== Actin-related protein T2 (Actrt2) in Rattus norvegicus [Q5XIK3] ==

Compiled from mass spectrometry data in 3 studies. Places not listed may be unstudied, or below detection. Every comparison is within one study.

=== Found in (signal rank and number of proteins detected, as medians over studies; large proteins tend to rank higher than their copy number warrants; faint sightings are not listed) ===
- testis: #1400 of 4400 (2 studies, 1200 to 1600)
- spermatids: #2100 of 4200 (1 study)
- spermatocytes: #2600 of 4300 (1 study)

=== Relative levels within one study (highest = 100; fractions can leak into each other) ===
- testis 100

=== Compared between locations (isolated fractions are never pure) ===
- Rattus norvegicus | testis vs kidney | quantified only in testis (n=4)